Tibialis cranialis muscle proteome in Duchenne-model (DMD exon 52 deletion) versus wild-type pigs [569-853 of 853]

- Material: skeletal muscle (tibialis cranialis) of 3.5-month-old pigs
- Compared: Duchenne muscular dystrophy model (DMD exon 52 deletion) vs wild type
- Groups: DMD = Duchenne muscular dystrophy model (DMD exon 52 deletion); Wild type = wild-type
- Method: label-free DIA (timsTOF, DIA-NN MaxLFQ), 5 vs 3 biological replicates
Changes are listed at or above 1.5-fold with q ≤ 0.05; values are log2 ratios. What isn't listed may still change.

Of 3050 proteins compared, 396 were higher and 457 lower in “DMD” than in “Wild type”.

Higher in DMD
- AHNAK – AHNAK nucleoprotein	+0.8, q=0.02
- LASP1 – LIM and SH3 domain protein 1	+0.8, q=0.04
- COPZ1 – Coatomer subunit zeta	+0.8, q=0.02
- CYGB – Cytoglobin	+0.8, q=0.01
- PGM2 – Phosphoglucomutase 2	+0.8, q=0.007
- CNRIP1 – CB1 cannabinoid receptor-interacting protein 1	+0.8, q=0.02
- SEPTIN2 – Septin-2	+0.8, q=0.01
- DPYSL2 – Dihydropyrimidinase-related protein 2	+0.8, q=0.01
- GART – Trifunctional purine biosynthetic protein adenosine-3	+0.8, q=0.03
- POFUT1 – GDP-fucose protein O-fucosyltransferase 1	+0.8, q=0.006
- C8A – Complement C8 alpha chain	+0.8, q=0.02
- PPP1R12A – Protein phosphatase 1 regulatory subunit	+0.8, q=0.02
- SORBS3 – Sorbin and SH3 domain containing 3	+0.8, q=0.02
- CSTB – Cystatin-B	+0.8, q=0.03
- NIBAN2 – Niban apoptosis regulator 2	+0.8, q=0.01
- AP3B1 – AP-3 complex subunit beta	+0.8, q=0.008
- ARHGAP18 – Rho GTPase-activating protein 18	+0.8, q=0.05
- PSAP – Prosaposin	+0.7, q=0.03
- HDLBP – Vigilin	+0.7, q=0.004
- EWSR1 – EWS RNA binding protein 1	+0.7, q=0.01
- PBXIP1 – PBX homeobox interacting protein 1	+0.7, q=0.02
- MMP2 – 72 kDa type IV collagenase	+0.7, q=0.01
- SND1 – Staphylococcal nuclease domain-containing protein	+0.7, q=0.009
- A0A287A4Q2	+0.7, q=0.008
- A0A5G2RBF9 – glutathione transferase	+0.7, q=0.02
- SEPTIN11 – Septin	+0.7, q=0.008
- SSB – Lupus La protein	+0.7, q=0.02
- NONO – Non-POU domain-containing octamer-binding protein	+0.7, q=0.02
- TRIM3 – RING-type E3 ubiquitin transferase	+0.7, q=0.02
- FBL – Fibrillarin	+0.7, q=0.01
- HNRNPU – Heteroous nuclear ribonucleoprotein U	+0.7, q=0.01
- PPP2R5D – Serine/threonine-protein phosphatase 2A 56 kDa regulatory subunit	+0.7, q=0.02
- SNX1 – Sorting nexin-1	+0.7, q=0.02
- STAT3 – Signal transducer and activator of transcription 3	+0.7, q=0.02
- ACTN1 – Actinin alpha 1	+0.7, q=0.04
- KHDRBS1 – KH domain-containing, RNA-binding, signal transduction-associated protein 1	+0.7, q=0.007
- SF3B1 – Splicing factor 3B subunit 1	+0.7, q=0.02
- SPATS2L – Spermatosis associated serine rich 2 like	+0.7, q=0.02
- TUBB6 – Tubulin beta chain	+0.7, q=0.02
- NCL – Nucleolin	+0.7, q=0.01
- HNRNPH2 – Heterogeneous nuclear ribonucleoprotein H2	+0.7, q=0.03
- SNRPD2 – Small nuclear ribonucleoprotein Sm D2	+0.7, q=0.01
- ATIC – Bifunctional purine biosynthesis protein ATIC	+0.7, q=0.02
- GANAB – Neutral alpha-glucosidase AB	+0.7, q=0.006
- KANK2 – KN motif and ankyrin repeat domain-containing protein 2	+0.7, q=0.01
- ARCN1 – Coatomer subunit delta	+0.7, q=0.01
- LSS – Terpene cyclase/mutase family member	+0.7, q=0.05
- CALR – Calreticulin	+0.7, q=0.02
- PTBP1 – Polypyrimidine tract-binding protein 1	+0.7, q=0.006
- SRSF3 – Serine/arginine-rich splicing factor 3	+0.7, q=0.04
- AMDHD2 – N-acetylglucosamine-6-phosphate deacetylase	+0.7, q=0.03
- CAPZA1 – F-actin-capping protein subunit alpha-1	+0.7, q=0.009
- NUP133 – Nuclear pore complex protein Nup133	+0.7, q=0.04
- DHX9 – ATP-dependent RNA helicase A	+0.7, q=0.01
- PFKL – ATP-dependent 6-phosphofructokinase	+0.7, q=0.009
- HYOU1 – Hypoxia up-regulated protein 1	+0.7, q=0.01
- RAP1GDS1 – Rap1 GTPase-GDP dissociation stimulator 1	+0.7, q=0.03
- XPOT – Exportin-T	+0.7, q=0.02
- C4BPA – Complement component 4 binding protein alpha	+0.7, q=0.02
- SERPING1 – Serpin family G member 1	+0.7, q=0.02
- PICALM – Phosphatidylinositol-binding clathrin assembly protein	+0.7, q=0.03
- OGFR – Opioid growth factor receptor	+0.7, q=0.01
- SEPTIN8 – Septin	+0.6, q=0.03
- WDR91 – WD repeat-containing protein 91	+0.6, q=0.05
- FLNA – Filamin A	+0.6, q=0.04
- HNRNPA1 – Heteroous nuclear ribonucleoprotein A1	+0.6, q=0.008
- UTRN – Utrophin	+0.6, q=0.03
- TPP1 – Tripeptidyl-peptidase 1	+0.6, q=0.02
- SEC23A – Protein transport protein SEC23	+0.6, q=0.02
- ANP32B – Acidic leucine-rich nuclear phosphoprotein 32 family member	+0.6, q=0.02
- SEPTIN7 – Septin	+0.6, q=0.02
- FAM114A1 – Family with sequence similarity 114 member A1	+0.6, q=0.01
- TMOD3 – Tropomodulin 3	+0.6, q=0.02
- SFPQ – Splicing factor proline and glutamine rich	+0.6, q=0.01
- ACBD3 – Golgi resident protein GCP60	+0.6, q=0.02
- COPE – Coatomer subunit epsilon	+0.6, q=0.01
- ALDH1L2 – 10-formyltetrahydrofolate dehydrogenase	+0.6, q=0.04
- SRSF5 – Serine/arginine-rich splicing factor 5	+0.6, q=0.04
- MAP4 – Microtubule-associated protein	+0.6, q=0.01
- GNL1 – Guanine nucleotide-binding protein-like 1	+0.6, q=0.01
- ARFGAP3 – ADP-ribosylation factor GTPase-activating protein 3	+0.6, q=0.03
- PGAM1 – Phosphoglycerate mutase	+0.6, q=0.05
- ILK – Scaffold protein ILK	+0.6, q=0.03
- VTN – Vitronectin	+0.6, q=0.02
- ATP6V1B2 – Vacuolar proton pump subunit B	+0.6, q=0.04
- DBNL – Drebrin like	+0.6, q=0.008
- PSME2 – Proteasome activator complex subunit 2	+0.6, q=0.05
- RBMX – RNA binding motif protein X-linked	+0.6, q=0.03
- GMPPA – Mannose-1-phosphate guanylyltransferase regulatory subunit alpha	+0.6, q=0.02
- SRRM1 – Serine/arginine repetitive matrix protein 1	+0.6, q=0.04
- NSUN2 – tRNA (cytosine(34)-C(5))-methyltransferase	+0.6, q=0.02
- UGGT1 – UDP-glucose ceramide glucosyltransferase-like 1	+0.6, q=0.02
- P4HB – Protein disulfide-isomerase	+0.6, q=0.04
- CYB5A – Cytochrome b5	+0.6, q=0.01
- CTSA – Carboxypeptidase	+0.6, q=0.02
- PRPF19 – Pre-mRNA-processing factor 19	+0.6, q=0.03
- MYL12A – Myosin light chain 12A	+0.6, q=0.02

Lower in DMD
- METAP1D – Methionine aminopeptidase	-1.0, q=0.008
- TXNRD2 – thioredoxin-disulfide reductase (NADPH)	-1.0, q=0.005
- FH – Fumarate hydratase, mitochondrial	-1.0, q=0.01
- NT5C3A – 5'-nucleotidase	-1.0, q=0.003
- CMYA5 – Cardiomyopathy-associated protein 5	-0.9, q=0.002
- CS – Citrate synthase, mitochondrial	-0.9, q=0.009
- FABP5 – Fatty acid binding protein 5	-0.9, q=0.03
- SERHL2 – Serine hydrolase like 2	-0.9, q=0.008
- CMBL – Carboxymethylenebutenolidase homolog	-0.9, q=0.04
- PRKAG3 – 5'-AMP-activated protein kinase subunit gamma-3	-0.9, q=0.04
- SORD – Sorbitol dehydrogenase	-0.9, q=0.02
- SDR39U1 – Short chain dehydrogenase/reductase family 39U member 1	-0.9, q=0.009
- ECHDC2 – Enoyl-CoA hydratase domain containing 2	-0.9, q=0.05
- DNAJA3 – DnaJ heat shock protein family (Hsp40) member A3	-0.9, q=0.03
- PFKM – ATP-dependent 6-phosphofructokinase	-0.9, q=0.01
- ATP5F1D – ATP synthase F(1) complex subunit delta, mitochondrial	-0.9, q=0.01
- COQ9 – Ubiquinone biosynthesis protein	-0.9, q=0.01
- ETFA – Electron transfer flavoprotein subunit alpha	-0.9, q=0.01
- ARMT1 – Sugar phosphate phosphatase	-0.9, q=0.005
- CFL2 – Cofilin-2	-0.9, q=0.02
- MYOM1 – Myomesin-1	-0.9, q=0.004
- ALDH6A1 – Methylmalonate-semialdehyde/malonate-semialdehyde dehydrogenase [acylating], mitochondrial	-0.9, q=0.004
- BPGM – Phosphoglycerate mutase	-0.9, q=0.02
- IVD – Isovaleryl-CoA dehydrogenase, mitochondrial	-0.9, q=0.006
- TIMM13 – Mitochondrial import inner membrane translocase subunit	-0.9, q=0.04
- PGM2L1 – Phosphoglucomutase 2 like 1	-0.9, q=0.003
- PSMF1 – Proteasome inhibitor PI31 subunit	-0.9, q=0.008
- GAPDH – Glyceraldehyde-3-phosphate dehydrogenase	-0.9, q=0.004
- ACOT13 – Acyl-coenzyme A thioesterase 13	-0.9, q=0.02
- ARPP19 – cAMP-regulated phosphoprotein 19	-0.9, q=0.04
- DHRS4 – Dehydrogenase/reductase SDR family member 4	-0.9, q=0.02
- ACTN2 – F-actin cross-linking protein	-0.9, q=0.004
- NDUFA7 – NADH dehydrogenase [ubiquinone] 1 alpha subcomplex subunit 7	-0.9, q=0.03
- TPM1 – Tropomyosin 1	-0.9, q=0.04
- SOD2 – Superoxide dismutase	-0.9, q=0.03
- RPL3L – 60S ribosomal protein L3-like	-0.9, q=0.03
- TIMM8A – Mitochondrial import inner membrane translocase subunit	-0.9, q=0.03
- COX6A2 – Cytochrome c oxidase subunit	-0.9, q=0.02
- NDUFB9 – NADH dehydrogenase [ubiquinone] 1 beta subcomplex subunit 9	-0.9, q=0.02
- NDUFA6 – NADH dehydrogenase [ubiquinone] 1 alpha subcomplex subunit 6	-0.9, q=0.02
- NID1 – Nidogen-1	-0.9, q=0.01
- COQ5 – 2-methoxy-6-polyprenyl-1,4-benzoquinol methylase, mitochondrial	-0.9, q=0.004
- PTP4A2 – Protein tyrosine phosphatase 4A2	-0.9, q=0.01
- ASB2 – Ankyrin repeat and SOCS box containing 2	-0.9, q=0.01
- CDC123 – Translation initiation factor eIF2 assembly protein	-0.9, q=0.01
- UGP2 – UTP--glucose-1-phosphate uridylyltransferase	-0.9, q=0.01
- PFN2 – Profilin	-0.8, q=0.02
- CZIB – CXXC motif containing zinc binding protein	-0.8, q=0.02
- PGAM2 – Phosphoglycerate mutase	-0.8, q=0.008
- COQ3 – Ubiquinone biosynthesis O-methyltransferase, mitochondrial	-0.8, q=0.02
- TBC1D4 – TBC1 domain family member 4	-0.8, q=0.01
- FBLN5 – Fibulin-5	-0.8, q=0.02
- CASTOR2 – Cytosolic arginine sensor for mTORC1 subunit 2	-0.8, q=0.03
- QDPR – Dihydropteridine reductase	-0.8, q=0.04
- DBT – Dihydrolipoamide acetyltransferase component of pyruvate dehydrogenase complex	-0.8, q=0.009
- FAM151B – Family with sequence similarity 151 member B	-0.8, q=0.02
- LOC110255331 – Uncharacterized protein	-0.8, q=0.008
- UQCRFS1 – Ubiquinol-cytochrome c reductase, Rieske iron-sulfur polypeptide 1	-0.8, q=0.03
- BPNT1 – 3'(2'),5'-bisphosphate nucleotidase 1	-0.8, q=0.005
- RGN – Regucalcin	-0.8, q=0.04
- DLST – Dihydrolipoyllysine-residue succinyltransferase component of 2-oxoglutarate dehydrogenase complex, mitochondrial	-0.8, q=0.02
- ABCE1 – ATP-binding cassette sub-family E member 1	-0.8, q=0.005
- SUCLG2 – Succinate--CoA ligase [GDP-forming] subunit beta, mitochondrial	-0.8, q=0.003
- SMAD4 – Mothers against decapentaplegic homolog 4	-0.8, q=0.005
- ACY1 – Aminoacylase-1	-0.8, q=0.02
- EHHADH – Peroxisomal bifunctional enzyme	-0.8, q=0.003
- MYH2 – Myosin-2	-0.8, q=0.008
- CAMK2B – calcium/calmodulin-dependent protein kinase	-0.8, q=0.005
- PPA2 – inorganic diphosphatase	-0.8, q=0.01
- UBL5 – Ubiquitin-like protein 5	-0.8, q=0.01
- GPD1L – Glycerol-3-phosphate dehydrogenase [NAD(+)]	-0.8, q=0.02
- LGALSL – Galectin like	-0.8, q=0.01
- SELENOO – Selenoprotein O	-0.8, q=0.008
- FHL3 – Four and a half LIM domains protein 3	-0.8, q=0.04
- LRRC39 – Leucine-rich repeat-containing protein 39	-0.8, q=0.02
- PITHD1 – PITH domain-containing protein 1	-0.8, q=0.004
- IDH2 – Isocitrate dehydrogenase [NADP], mitochondrial	-0.8, q=0.01
- MRPL54 – Large ribosomal subunit protein mL54	-0.8, q=0.04
- ACAD10 – Acyl-CoA dehydrogenase family member 10	-0.8, q=0.04
- ECI2 – Enoyl-CoA delta isomerase 2	-0.8, q=0.03
- MYH4 – Myosin-4	-0.8, q=0.03
- MICOS13 – MICOS complex subunit MIC13	-0.8, q=0.02
- DUSP23 – Dual specificity protein phosphatase 23	-0.8, q=0.03
- HSPB1 – Heat shock protein beta-1	-0.8, q=0.03
- ESD – S-formylglutathione hydrolase	-0.8, q=0.04
- NDUFS7 – NADH dehydrogenase [ubiquinone] iron-sulfur protein 7, mitochondrial	-0.8, q=0.04
- MRRF – Ribosome-recycling factor, mitochondrial	-0.8, q=0.04
- MYH13 – Myosin heavy chain 13	-0.8, q=0.01
- PANK4 – 4'-phosphopantetheine phosphatase	-0.8, q=0.006
- LOC100157017 – Glyoxylate reductase/hydroxypyruvate reductase	-0.8, q=0.03
- NAXD – ATP-dependent (S)-NAD(P)H-hydrate dehydratase	-0.8, q=0.04
- AUH – AU RNA binding methylglutaconyl-CoA hydratase	-0.8, q=0.04
- CAMK2G – calcium/calmodulin-dependent protein kinase	-0.8, q=0.03
- MAPT – Microtubule-associated protein	-0.8, q=0.02
- FSD2 – Fibronectin type III and SPRY domain-containing protein 2	-0.8, q=0.006
- ATG4A – Cysteine protease	-0.8, q=0.02
- XPNPEP3 – Xaa-Pro aminopeptidase 3	-0.8, q=0.04
- EML1 – EMAP like 1	-0.8, q=0.01
- A0A8W4FKS4 – Ig-like domain-containing protein	-0.8, q=0.02
- SESN1 – Sestrin 1	-0.8, q=0.03
- MECR – Enoyl-[acyl-carrier-protein] reductase, mitochondrial	-0.8, q=0.02
- PBDC1 – Polysaccharide biosynthesis domain containing 1	-0.8, q=0.04
- LANCL1 – Glutathione S-transferase LANCL1	-0.8, q=0.02
- A0A5G2QM05 – Ig-like domain-containing protein	-0.8, q=0.04
- NEK7 – NEK6-subfamily protein kinase	-0.7, q=0.004
- GRHPR – Glyoxylate reductase/hydroxypyruvate reductase	-0.7, q=0.04
- RABGGTA – Geranylgeranyl transferase type-2 subunit alpha	-0.7, q=0.007
- NTPCR – Cancer-related nucleoside-triphosphatase isoform 1	-0.7, q=0.007
- SIRT5 – NAD-dependent protein deacylase sirtuin-5, mitochondrial	-0.7, q=0.02
- RTCA – RNA 3'-terminal phosphate cyclase	-0.7, q=0.02
- RABEP1 – Rab GTPase-binding effector protein 1	-0.7, q=0.03
- PDK2 – Protein-serine/threonine kinase	-0.7, q=0.03
- MYH3 – Myosin heavy chain 3	-0.7, q=0.006
- LAMB1 – Laminin subunit beta-1	-0.7, q=0.02
- PPTC7 – Protein phosphatase	-0.7, q=0.01
- SBDS – Ribosome maturation protein SBDS	-0.7, q=0.01
- ADSS1 – Adenylosuccinate synthetase isozyme 1	-0.7, q=0.02
- PON3 – Paraoxonase	-0.7, q=0.05
- ARIH2 – E3 ubiquitin-protein ligase ARIH2	-0.7, q=0.01
- TFEB – Transcription factor EB	-0.7, q=0.03
- PRPS1 – Ribose-phosphate pyrophosphokinase 1	-0.7, q=0.03
- PCYT2 – Ethanolamine-phosphate cytidylyltransferase	-0.7, q=0.03
- DHDH – Trans-1,2-dihydrobenzene-1,2-diol dehydrogenase	-0.7, q=0.01
- MSH4 – Geranylgeranyl transferase type-2 subunit beta	-0.7, q=0.01
- PCCB – Propionyl-CoA carboxylase beta chain, mitochondrial	-0.7, q=0.008
- ZNG1 – Zn regulated GTPase metalloprotein activator 1	-0.7, q=0.03
- AGL – Glycogen debranching enzyme	-0.7, q=0.02
- NDUFAF3 – NADH dehydrogenase [ubiquinone] 1 alpha subcomplex assembly factor 3	-0.7, q=0.02
- FAM136A – Protein FAM136A	-0.7, q=0.01
- TIPRL – TIP41-like protein	-0.7, q=0.005
- ADPRS – ADP-ribosylhydrolase ARH3	-0.7, q=0.03
- LONP1 – Lon protease homolog, mitochondrial	-0.7, q=0.01
- PPP2R2A – Serine/threonine-protein phosphatase 2A 55 kDa regulatory subunit B alpha isoform	-0.7, q=0.02
- FDXR – NADPH:adrenodoxin oxidoreductase, mitochondrial	-0.7, q=0.02
- GRB2 – Growth factor receptor-bound protein 2	-0.7, q=0.02
- AARSD1 – Alanyl-tRNA editing protein Aarsd1	-0.7, q=0.007
- ALKBH3 – Alpha-ketoglutarate-dependent dioxygenase alkB homolog 3	-0.7, q=0.04
- GPX4 – Phospholipid hydroperoxide glutathione peroxidase	-0.7, q=0.02
- AKR7A2 – Aldo-keto reductase family 7 member A2	-0.7, q=0.03
- ACP1 – Low molecular weight phosphotyrosine protein phosphatase	-0.7, q=0.03
- UBE2L3 – E2 ubiquitin-conjugating enzyme	-0.7, q=0.04
- TIMM8B – Mitochondrial import inner membrane translocase subunit	-0.7, q=0.02
- PRKAR1A – cAMP-dependent protein kinase type I-alpha regulatory subunit	-0.7, q=0.01
- MGLL – Monoglyceride lipase	-0.7, q=0.02
- GFM1 – Elongation factor G, mitochondrial	-0.7, q=0.01
- DDAH1 – Dimethylarginine dimethylaminohydrolase 1	-0.7, q=0.04
- C4orf54 – Chromosome 4 open reading frame 54	-0.7, q=0.01
- HBS1L – HBS1 like translational GTPase	-0.7, q=0.01
- ALDH1A1 – Aldehyde dehydrogenase 1A1	-0.7, q=0.02
- NHERF2 – Na(+)/H(+) exchange regulatory cofactor NHE-RF	-0.7, q=0.02
- DCAF6 – DDB1- and CUL4-associated factor 6	-0.7, q=0.03
- TCAP – Telethonin	-0.7, q=0.05
- MCCC1 – Methylcrotonyl-CoA carboxylase subunit 1	-0.7, q=0.01
- UBE2K – Ubiquitin conjugating enzyme E2 K	-0.7, q=0.02
- WARS2 – Tryptophan--tRNA ligase, mitochondrial	-0.7, q=0.01
- LYPLA2 – palmitoyl-protein hydrolase	-0.7, q=0.02
- PIP4K2B – 1-phosphatidylinositol-5-phosphate 4-kinase	-0.7, q=0.007
- BCKDHA – 2-oxoisovalerate dehydrogenase subunit alpha	-0.7, q=0.05
- CUL5 – Cullin 5	-0.7, q=0.007
- MYPN – Myopalladin	-0.6, q=0.02
- TFAM – Transcription factor A, mitochondrial	-0.6, q=0.04
- DEPTOR – DEP domain-containing mTOR-interacting protein	-0.6, q=0.03
- BLMH – Bleomycin hydrolase	-0.6, q=0.01
- C10orf71 – Chromosome 10 open reading frame 71	-0.6, q=0.05
- BSDC1 – BSD domain containing 1	-0.6, q=0.05
- ADH5 – S-(hydroxymethyl)glutathione dehydrogenase	-0.6, q=0.03
- CORO6 – Coronin	-0.6, q=0.008
- CAND2 – Cullin associated and neddylation dissociated 2 (putative)	-0.6, q=0.01
- MTIF2 – Translation initiation factor IF-2, mitochondrial	-0.6, q=0.04
- TBCC – Tubulin-specific chaperone C	-0.6, q=0.05
- HSD17B10 – 3-hydroxyacyl-CoA dehydrogenase type-2	-0.6, q=0.05
- APEH – Acylamino-acid-releasing enzyme	-0.6, q=0.04
- ACSS1 – Propionate--CoA ligase	-0.6, q=0.03
- MAP2K4 – mitogen-activated protein kinase kinase	-0.6, q=0.01
- STAU2 – Double-stranded RNA-binding protein Staufen homolog 2	-0.6, q=0.01
- TXLNB – Taxilin beta	-0.6, q=0.05
- OXSM – beta-ketoacyl-[acyl-carrier-protein] synthase I	-0.6, q=0.03
- HSPA1B – Heat shock 70 kDa protein 1B	-0.6, q=0.04
- ATP5PF – ATP synthase peripheral stalk subunit F6, mitochondrial	-0.6, q=0.02
- TUFM – Elongation factor Tu	-0.6, q=0.03
- MAP3K20 – Mitogen-activated protein kinase kinase kinase 20	-0.6, q=0.02
- NIF3L1 – NIF3-like protein 1	-0.6, q=0.03
- A0A287ADR1 – glutathione transferase	-0.6, q=0.02
- HINT1 – Histidine triad nucleotide binding protein 1	-0.6, q=0.03
- HSPD1 – 60 kDa heat shock protein, mitochondrial	-0.6, q=0.03
- DNAJC7 – DnaJ homolog subfamily C member 7	-0.6, q=0.01
- ANKMY2 – Ankyrin repeat and MYND domain-containing protein 2	-0.6, q=0.02
- TRIM72 – Tripartite motif-containing protein 72	-0.6, q=0.02